**Metabolites identified in feces of zoo-housed leopards (Panthera pardus)**

Leopard feces were collected fresh at a zoo, kept anaerobic in buffered saline, and profiled by untargeted liquid chromatography–tandem mass spectrometry. Compounds were identified by library matching of their fragment spectra. Leopards are obligate carnivores, and their stool contains host bile products as well as compounds made by gut microbes.

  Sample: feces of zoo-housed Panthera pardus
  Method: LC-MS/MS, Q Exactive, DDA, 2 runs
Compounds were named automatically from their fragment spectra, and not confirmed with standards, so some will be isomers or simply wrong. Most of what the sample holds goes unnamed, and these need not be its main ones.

| compound | runs identified in |
| --- | --- |
| 12-Ketolithocholic acid | 2/2 |
| Glu-Tyr | 2/2 |
| Glutamic acid | 2/2 |
| Glycyl-phenylalanine | 2/2 |
| Lithocholic acid | 2/2 |
| Methionine | 2/2 |
| N-Acetylphenylalanine | 2/2 |
| N-Acetyltryptophan | 2/2 |
| Pantothenic acid | 2/2 |
| Trihydroxycholestanoic acid | 2/2 |
| Tyr-C4:0 | 2/2 |
| Tyrosine | 2/2 |
| Tyrosyl-proline | 2/2 |
| 3a-7,12-Diketo-cholanic acid | 1/2 |
| 5,6-Dihydrothymine | 1/2 |
| Anserine | 1/2 |
| Cholic acid | 1/2 |
| Citrulline | 1/2 |
| Indolelactic acid | 1/2 |
| Met-C4:0 | 1/2 |
| Methionine sulfoxide | 1/2 |
| N-Acetylcysteine | 1/2 |
| N8-Acetylspermidine | 1/2 |
| Pregnenolone | 1/2 |
| Taurolithocholic acid | 1/2 |
| Thr-Phe | 1/2 |
| Thr-Pro | 1/2 |
| Trp-Trp | 1/2 |

The list includes the primary bile acid cholic acid and microbially modified ones such as lithocholic, taurolithocholic and 12-ketolithocholic acid. Dipeptides, N-acetylated amino acids and indolelactic acid, a tryptophan product of gut bacteria, are consistent with protein breakdown and fermentation in a meat-fed gut.